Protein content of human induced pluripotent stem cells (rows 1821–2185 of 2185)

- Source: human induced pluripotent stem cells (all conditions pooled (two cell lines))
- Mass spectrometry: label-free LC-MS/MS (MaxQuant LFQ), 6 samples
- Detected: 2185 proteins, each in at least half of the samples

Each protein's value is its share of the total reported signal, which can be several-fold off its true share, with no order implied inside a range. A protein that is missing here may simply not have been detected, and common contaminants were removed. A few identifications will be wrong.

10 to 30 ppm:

| Gene | Protein |
| --- | --- |
| ABHD10 | Palmitoyl-protein thioesterase ABHD10, mitochondrial |
| ABHD12 | Lysophosphatidylserine lipase ABHD12 |
| ABHD14A/ACY1 | Protein ABHD14A |
| ABI2 | Abl interactor 2 |
| ACBD3 | Golgi resident protein GCP60 |
| ACOX1 | Peroxisomal acyl-coenzyme A oxidase 1 |
| AIP | AH receptor-interacting protein |
| ANKRD17/ANKHD1 | Ankyrin repeat domain-containing protein 17 |
| AP1B1 | AP-1 complex subunit beta-1 |
| APOO | MICOS complex subunit MIC26 |
| AQR | RNA helicase aquarius |
| ARFGAP2 | ADP-ribosylation factor GTPase-activating protein 2 |
| ARGLU1 | Arginine and glutamate-rich protein 1 |
| ASPH | Aspartyl/asparaginyl beta-hydroxylase |
| ATL2 | Atlastin-2 |
| ATP6V1F | V-type proton ATPase subunit F |
| BAZ1B | Tyrosine-protein kinase BAZ1B |
| BUB1B | Mitotic checkpoint serine/threonine-protein kinase BUB1 beta |
| CAMK2D | Calcium/calmodulin-dependent protein kinase type II subunit delta |
| CAPG | Macrophage-capping protein |
| CDK6 | Cyclin-dependent kinase 6 |
| CDV3 | Protein CDV3 homolog |
| CHTOP | Chromatin target of PRMT1 protein |
| CLINT1 | Clathrin interactor 1 |
| CLTB | Clathrin light chain B |
| CLU | Clusterin |
| CNPY3 | Protein canopy homolog 3 |
| COPS5 | COP9 signalosome complex subunit 5 |
| COQ6 | Ubiquinone biosynthesis monooxygenase COQ6, mitochondrial |
| CPOX | Oxygen-dependent coproporphyrinogen-III oxidase, mitochondrial |
| CSNK1A1/CSNK1A1L | Casein kinase I isoform alpha |
| CUL3 | Cullin-3 |
| DAD1 | Dolichyl-diphosphooligosaccharide--protein glycosyltransferase subunit DAD1 |
| DNAH2 | Dynein axonemal heavy chain 2 |
| DNAJC2 | DnaJ homolog subfamily C member 2 |
| DPM1 | Dolichol-phosphate mannosyltransferase subunit 1 |
| DPYSL4 | Dihydropyrimidinase-related protein 4 |
| EEA1 | Early endosome antigen 1 |
| EIF2B3 | Translation initiation factor eIF2B subunit gamma |
| FAM171A2 | Protein FAM171A2 |
| FAM98A | Protein FAM98A |
| FMR1 | Fragile X messenger ribonucleoprotein 1 |
| GCHFR | GTP cyclohydrolase 1 feedback regulatory protein |
| GID8 | Glucose-induced degradation protein 8 homolog |
| GLS | Glutaminase kidney isoform, mitochondrial |
| GNAO1 | Guanine nucleotide-binding protein G(o) subunit alpha |
| GNB4 | Guanine nucleotide-binding protein subunit beta-4 |
| GOLGA2 | Golgin subfamily A member 2 |
| GORASP2 | Golgi reassembly-stacking protein 2 |
| GPN1 | GPN-loop GTPase 1 |
| GSK3B | Glycogen synthase kinase-3 beta |
| GTF2F1 | General transcription factor IIF subunit 1 |
| GTF3C1 | General transcription factor 3C polypeptide 1 |
| H1-4/H1-1 | Histone H1.4 |
| HDHD2 | Haloacid dehalogenase-like hydrolase domain-containing protein 2 |
| HP1BP3 | Heterochromatin protein 1-binding protein 3 |
| HSPA13 | Heat shock 70 kDa protein 13 |
| IDE | Insulin-degrading enzyme |
| INF2 | Inverted formin-2 |
| ITGA6 | Integrin alpha-6 |
| ITGB8 | Integrin beta-8 |
| LAMTOR1 | Ragulator complex protein LAMTOR1 |
| LIMA1 | LIM domain and actin-binding protein 1 |
| LIMCH1 | LIM and calponin homology domains-containing protein 1 |
| MAP2K2 | Dual specificity mitogen-activated protein kinase kinase 2 |
| MDK | Midkine |
| MFSD10 | Major facilitator superfamily domain-containing protein 10 |
| MORF4L1 | Mortality factor 4-like protein 1 |
| MRE11 | Double-strand break repair protein MRE11 |
| MRPS9 | Small ribosomal subunit protein uS9m |
| MTA1 | Metastasis-associated protein MTA1 |
| MYEF2 | Myelin expression factor 2 |
| MYLK | Myosin light chain kinase, smooth muscle |
| MYO1C | Unconventional myosin-Ic |
| NAA25 | N-alpha-acetyltransferase 25, NatB auxiliary subunit |
| NBAS | NBAS subunit of NRZ tethering complex |
| NCAPD2 | Condensin complex subunit 1 |
| NDUFV1 | NADH dehydrogenase [ubiquinone] flavoprotein 1, mitochondrial |
| NOL9 | Polynucleotide 5'-hydroxyl-kinase NOL9 |
| NPM3 | Nucleoplasmin-3 |
| NT5C2 | Cytosolic purine 5'-nucleotidase |
| NT5DC2 | 5'-nucleotidase domain-containing protein 2 |
| NUCB2 | Nucleobindin-2 |
| NUP50 | Nuclear pore complex protein Nup50 |
| OSBPL8 | Oxysterol-binding protein-related protein 8 |
| PALLD | Palladin |
| PANK4 | 4'-phosphopantetheine phosphatase |
| PDE6D | Retinal rod rhodopsin-sensitive cGMP 3',5'-cyclic phosphodiesterase subunit delta |
| PDLIM4 | PDZ and LIM domain protein 4 |
| PDXP | Chronophin |
| PGM3 | Phosphoacetylglucosamine mutase |
| PPFIA3 | Liprin-alpha-3 |
| PPP1R8 | Nuclear inhibitor of protein phosphatase 1 |
| PRKACA | cAMP-dependent protein kinase catalytic subunit alpha |
| PRKAR2B | cAMP-dependent protein kinase type II-beta regulatory subunit |
| PSME3IP1 | PSME3-interacting protein |
| PSMG1 | Proteasome assembly chaperone 1 |
| PUS7 | Pseudouridylate synthase 7 homolog |
| RAB3A | Ras-related protein Rab-3A |
| RAB8A | Ras-related protein Rab-8A |
| RAB8B | Ras-related protein Rab-8B |
| RBFOX2 | RNA binding protein fox-1 homolog 2 |
| RBM10 | RNA-binding protein 10 |
| RELCH | RAB11-binding protein RELCH |
| RHEB | GTP-binding protein Rheb |
| RPL37 | Large ribosomal subunit protein eL37 |
| SHPK | Sedoheptulokinase |
| SMAD3/SMAD9/SMAD2 | Mothers against decapentaplegic homolog 3 |
| SNAP29 | Synaptosomal-associated protein 29 |
| SOD2 | Superoxide dismutase [Mn], mitochondrial |
| STAU2 | Double-stranded RNA-binding protein Staufen homolog 2 |
| STRN3 | Striatin-3 |
| STX12 | Syntaxin-12 |
| TERF2IP | Telomeric repeat-binding factor 2-interacting protein 1 |
| TIPRL | TIP41-like protein |
| TKFC | Triokinase/FMN cyclase |
| TOLLIP | Toll-interacting protein |
| TOR1AIP1 | Torsin-1A-interacting protein 1 |
| TRMT10C | tRNA methyltransferase 10 homolog C |
| TSNAX | Translin-associated protein X |
| TTN | Titin |
| TYMS | Thymidylate synthase |
| UFC1 | Ubiquitin-fold modifier-conjugating enzyme 1 |
| UTP15 | U3 small nucleolar RNA-associated protein 15 homolog |
| VPS29 | Vacuolar protein sorting-associated protein 29 |
| WDR75 | WD repeat-containing protein 75 |

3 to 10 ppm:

| Gene name | Protein name |
| --- | --- |
| ABCF2 | ATP-binding cassette sub-family F member 2 |
| ACP2 | Lysosomal acid phosphatase |
| ACYP1 | Acylphosphatase-1 |
| ADD2 | Beta-adducin |
| ADGRG1 | Adhesion G-protein coupled receptor G1 |
| AGO2/AGO3/AGO1/… | Protein argonaute-2 |
| AHNAK2 | Protein AHNAK2 |
| AK3 | GTP:AMP phosphotransferase AK3, mitochondrial |
| AKR1C1 | Aldo-keto reductase family 1 member C1 |
| ALCAM | CD166 antigen |
| ALDH1A1 | Aldehyde dehydrogenase 1A1 |
| ANAPC7 | Anaphase-promoting complex subunit 7 |
| ANK2 | Ankyrin-2 |
| ANXA4 | Annexin A4 |
| AP1M1/AP1M2 | AP-1 complex subunit mu-1 |
| APP | Amyloid-beta precursor protein |
| ARHGEF7 | Rho guanine nucleotide exchange factor 7 |
| ARPC5L | Actin-related protein 2/3 complex subunit 5-like protein |
| ASAH1 | Acid ceramidase |
| ASL | Argininosuccinate lyase |
| ATOX1 | Copper transport protein ATOX1 |
| ATP1B1 | Sodium/potassium-transporting ATPase subunit beta-1 |
| ATP2B1 | Plasma membrane calcium-transporting ATPase 1 |
| ATP6V0A1 | V-type proton ATPase 116 kDa subunit a 1 |
| BAG3 | BAG family molecular chaperone regulator 3 |
| BCAT2 | Branched-chain-amino-acid aminotransferase, mitochondrial |
| BYSL | Bystin |
| CCDC50 | Coiled-coil domain-containing protein 50 |
| CD200 | OX-2 membrane glycoprotein |
| CD2BP2 | CD2 antigen cytoplasmic tail-binding protein 2 |
| CD47 | Leukocyte surface antigen CD47 |
| CDC73 | Parafibromin |
| CEP170 | Centrosomal protein of 170 kDa |
| CGN | Cingulin |
| CLUH | Clustered mitochondria protein homolog |
| CMBL | Carboxymethylenebutenolidase homolog |
| COL14A1 | Collagen alpha-1(XIV) chain |
| COL1A1 | Collagen alpha-1(I) chain |
| COLGALT1 | Procollagen galactosyltransferase 1 |
| COPS7A | COP9 signalosome complex subunit 7a |
| CORO1A | Coronin-1A |
| CPE | Carboxypeptidase E |
| CRTAC1 | Cartilage acidic protein 1 |
| CSK | Tyrosine-protein kinase CSK |
| CUL2 | Cullin-2 |
| CYRIB | CYFIP-related Rac1 interactor B |
| DCTD | Deoxycytidylate deaminase |
| DDX49 | Probable ATP-dependent RNA helicase DDX49 |
| DDX50 | ATP-dependent RNA helicase DDX50 |
| DERA | Deoxyribose-phosphate aldolase |
| DLGAP5 | Disks large-associated protein 5 |
| DNAH7 | Dynein axonemal heavy chain 7 |
| DNAJC17 | DnaJ homolog subfamily C member 17 |
| DTYMK | Thymidylate kinase |
| DUSP3 | Dual specificity protein phosphatase 3 |
| DYNLT1 | Dynein light chain Tctex-type 1 |
| ECI2 | Enoyl-CoA delta isomerase 2 |
| EIF4EBP2 | Eukaryotic translation initiation factor 4E-binding protein 2 |
| EMC7 | Endoplasmic reticulum membrane protein complex subunit 7 |
| EPB41L1 | Band 4.1-like protein 1 |
| EPB41L5/EPB41L4B | Band 4.1-like protein 5 |
| EPN1 | Epsin-1 |
| EPS15L1 | Epidermal growth factor receptor substrate 15-like 1 |
| ERGIC1 | Endoplasmic reticulum-Golgi intermediate compartment protein 1 |
| ESRP1 | Epithelial splicing regulatory protein 1 |
| ESYT2 | Extended synaptotagmin-2 |
| EVL | Ena/VASP-like protein |
| FAF1 | FAS-associated factor 1 |
| FAF2 | FAS-associated factor 2 |
| FHL2 | Four and a half LIM domains protein 2 |
| FKBP9 | Peptidyl-prolyl cis-trans isomerase FKBP9 |
| FNTA | Protein farnesyltransferase/geranylgeranyltransferase type-1 subunit alpha |
| FSD1 | Fibronectin type III and SPRY domain-containing protein 1 |
| FTL | Ferritin light chain |
| FTO | Alpha-ketoglutarate-dependent dioxygenase FTO |
| GAK | Cyclin-G-associated kinase |
| GFAP | Glial fibrillary acidic protein |
| GLRX | Glutaredoxin-1 |
| GLYR1 | Cytokine-like nuclear factor N-PAC |
| GMPPA | Mannose-1-phosphate guanylyltransferase regulatory subunit alpha |
| GNAQ | Guanine nucleotide-binding protein G(q) subunit alpha |
| GNL1 | Guanine nucleotide-binding protein-like 1 |
| GPC2 | Glypican-2 |
| GRK2 | Beta-adrenergic receptor kinase 1 |
| GSTM2 | Glutathione S-transferase Mu 2 |
| GSTM3 | Glutathione S-transferase Mu 3 |
| GTF2E2 | Transcription initiation factor IIE subunit beta |
| HEXA | Beta-hexosaminidase subunit alpha |
| HMGA2 | High mobility group protein HMGI-C |
| HPDL | 4-hydroxyphenylpyruvate dioxygenase-like protein |
| HSPA4L | Heat shock 70 kDa protein 4L |
| HSPE1-MOB4 | 10 kDa heat shock protein, mitochondrial |
| IGFBP2 | Insulin-like growth factor-binding protein 2 |
| IRGQ | Immunity-related GTPase family Q protein |
| ITGB4 | Integrin beta-4 |
| ITPA | Inosine triphosphate pyrophosphatase |
| KIF21B | Kinesin-like protein KIF21B |
| L1CAM | Neural cell adhesion molecule L1 |
| LAMA1 | Laminin subunit alpha-1 |
| LDLR | Low-density lipoprotein receptor |
| LGALS1 | Galectin-1 |
| LMF2 | Lipase maturation factor 2 |
| LRP1 | Prolow-density lipoprotein receptor-related protein 1 |
| LZIC | Protein LZIC |
| MACIR | Macrophage immunometabolism regulator |
| MAP7D1 | MAP7 domain-containing protein 1 |
| MAPK3 | Mitogen-activated protein kinase 3 |
| MAPRE3 | Microtubule-associated protein RP/EB family member 3 |
| MAT2B | Methionine adenosyltransferase 2 subunit beta |
| MLLT11 | Protein AF1q |
| MRPL1 | Large ribosomal subunit protein uL1m |
| MRPL38 | Large ribosomal subunit protein mL38 |
| MRPL43 | Large ribosomal subunit protein mL43 |
| MRPL49 | Large ribosomal subunit protein mL49 |
| MRPS26 | Small ribosomal subunit protein mS26 |
| MYO18A | Unconventional myosin-XVIIIa |
| NAGA | Alpha-N-acetylgalactosaminidase |
| NCDN | Neurochondrin |
| NIBAN2 | Protein Niban 2 |
| NIPSNAP2 | Protein NipSnap homolog 2 |
| NPLOC4 | Nuclear protein localization protein 4 homolog |
| NUCKS1 | Nuclear ubiquitous casein and cyclin-dependent kinase substrate 1 |
| NUDT1 | Oxidized purine nucleoside triphosphate hydrolase |
| NUP98 | Nuclear pore complex protein Nup98-Nup96 |
| OCIAD2 | OCIA domain-containing protein 2 |
| OSBPL3 | Oxysterol-binding protein-related protein 3 |
| P4HA1 | Prolyl 4-hydroxylase subunit alpha-1 |
| PAF1 | RNA polymerase II-associated factor 1 homolog |
| PCBD1 | Pterin-4-alpha-carbinolamine dehydratase |
| PDCL3 | Phosducin-like protein 3 |
| PDIA5 | Protein disulfide-isomerase A5 |
| PDLIM7 | PDZ and LIM domain protein 7 |
| PDS5B | Sister chromatid cohesion protein PDS5 homolog B |
| PELO | Protein pelota homolog |
| PITHD1 | PITH domain-containing protein 1 |
| PLOD3 | Multifunctional procollagen lysine hydroxylase and glycosyltransferase LH3 |
| POGZ | Pogo transposable element with ZNF domain |
| POLDIP2 | Polymerase delta-interacting protein 2 |
| PPM1E | Protein phosphatase 1E |
| PPOX | Protoporphyrinogen oxidase |
| PQBP1 | Polyglutamine-binding protein 1 |
| PTPN1 | Tyrosine-protein phosphatase non-receptor type 1 |
| PTPN12 | Tyrosine-protein phosphatase non-receptor type 12 |
| PWP2 | Periodic tryptophan protein 2 homolog |
| RAB17 | Ras-related protein Rab-17 |
| RAB2B | Ras-related protein Rab-2B |
| RAB35 | Ras-related protein Rab-35 |
| RABL6 | Rab-like protein 6 |
| RBM15 | RNA-binding protein 15 |
| RBP1 | Retinol-binding protein 1 |
| RCOR1 | REST corepressor 1 |
| SDCBP | Syntenin-1 |
| SEC23B | Protein transport protein Sec23B |
| SERPINB6 | Serpin B6 |
| SGSH | N-sulphoglucosamine sulphohydrolase |
| SH3BGRL | Adapter SH3BGRL |
| SH3BP4 | SH3 domain-binding protein 4 |
| SHC1/SHC2 | SHC-transforming protein 1 |
| SIN3A | Paired amphipathic helix protein Sin3a |
| SIRT1 | NAD-dependent protein deacetylase sirtuin-1 |
| SKIC2 | Superkiller complex protein 2 |
| SLC25A4 | ADP/ATP translocase 1 |
| SLC35A4 | SLC35A4 upstream open reading frame protein |
| SMARCAD1 | SWI/SNF-related matrix-associated actin-dependent regulator of chromatin subfamily A containing DEAD/H box 1 |
| SMARCD3/SMARCD1/SMARCD2 | SWI/SNF-related matrix-associated actin-dependent regulator of chromatin subfamily D member 3 |
| SNAP91 | Clathrin coat assembly protein AP180 |
| SNAPIN | SNARE-associated protein Snapin |
| SNX4 | Sorting nexin-4 |
| SPATS2L | SPATS2-like protein |
| SQSTM1 | Sequestosome-1 |
| SRPK2 | SRSF protein kinase 2 |
| SRPRB | Signal recognition particle receptor subunit beta |
| SSBP2/SSBP3 | Single-stranded DNA-binding protein 2 |
| SUCLG1 | Succinate--CoA ligase [ADP/GDP-forming] subunit alpha, mitochondrial |
| SV2A | Synaptic vesicle glycoprotein 2A |
| SYAP1 | Synapse-associated protein 1 |
| SYMPK | Symplekin |
| SYN1 | Synapsin-1 |
| TAPBP | Tapasin |
| TBC1D4 | TBC1 domain family member 4 |
| THOC3 | THO complex subunit 3 |
| THUMPD3 | tRNA (guanine(6)-N(2))-methyltransferase THUMP3 |
| TJP2 | Tight junction protein 2 |
| TMEM205 | Transmembrane protein 205 |
| TMT1A | Thiol S-methyltransferase TMT1A |
| TRIM24 | Transcription intermediary factor 1-alpha |
| TRIM25 | E3 ubiquitin/ISG15 ligase TRIM25 |
| TRMT11 | tRNA (guanine(10)-N(2))-methyltransferase TRMT11 |
| TUBG2/TUBG1 | Tubulin gamma-2 chain |
| UBFD1 | Ubiquitin domain-containing protein UBFD1 |
| UCHL5 | Ubiquitin carboxyl-terminal hydrolase isozyme L5 |
| UNC119B | Protein unc-119 homolog B |
| UPP1 | Uridine phosphorylase 1 |
| VAPB | Vesicle-associated membrane protein-associated protein B/C |
| VPS45 | Vacuolar protein sorting-associated protein 45 |
| WASF1 | Actin-binding protein WASF1 |
| WASHC2C/WASHC2A | WASH complex subunit 2C |
| YARS2 | Tyrosine--tRNA ligase, mitochondrial |
| YTHDF2 | YTH domain-containing family protein 2 |
| ZC3H4 | Zinc finger CCCH domain-containing protein 4 |
| ZNF428 | Zinc finger protein 428 |
| ZNF622 | Cytoplasmic 60S subunit biogenesis factor ZNF622 |
| ZNF765 | Zinc finger protein 765 |

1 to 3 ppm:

| Gene | Protein |
| --- | --- |
| ABLIM1 | Actin-binding LIM protein 1 |
| AHNAK | Neuroblast differentiation-associated protein AHNAK |
| ASB3 | Ankyrin repeat and SOCS box protein 3 |
| ATP6AP1 | V-type proton ATPase subunit S1 |
| CA2 | Carbonic anhydrase 2 |
| CDK5 | Cyclin-dependent kinase 5 |
| CELF4 | CUGBP Elav-like family member 4 |
| COL6A1 | Collagen alpha-1(VI) chain |
| CPS1 | Carbamoyl-phosphate synthase [ammonia], mitochondrial |
| CSRP1 | Cysteine and glycine-rich protein 1 |
| CTSA | Lysosomal protective protein |
| DPCD | Protein DPCD |
| GOLGB1 | Golgin subfamily B member 1 |
| KIDINS220 | Kinase D-interacting substrate of 220 kDa |
| LGALS3 | Galectin-3 |
| MTFR1L | Mitochondrial fission regulator 1-like |
| NOSIP | Nitric oxide synthase-interacting protein |
| NQO1 | NAD(P)H dehydrogenase [quinone] 1 |
| NT5E | 5'-nucleotidase |
| PCYOX1L | Prenylcysteine oxidase 1-like |
| PLOD2 | Procollagen-lysine,2-oxoglutarate 5-dioxygenase 2 |
| PLXNA1 | Plexin-A1 |
| RBM12B | RNA-binding protein 12B |
| RHOT1 | Mitochondrial Rho GTPase 1 |
| RNASET2 | Ribonuclease T2 |
| RNF20 | E3 ubiquitin-protein ligase BRE1A |
| S100A10 | Protein S100-A10 |
| S100A6 | Protein S100-A6 |
| SLC4A7 | Sodium bicarbonate cotransporter 3 |
| SRGAP3 | SLIT-ROBO Rho GTPase-activating protein 3 |
| SUMF2 | Inactive C-alpha-formylglycine-generating enzyme 2 |
| SVIL | Supervillin |
| TRIM2 | Tripartite motif-containing protein 2 |
| TRIO | Triple functional domain protein |

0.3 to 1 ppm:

| Gene | Protein |
| --- | --- |
| CD44 | CD44 antigen |
| TPD52L1 | Tumor protein D53 |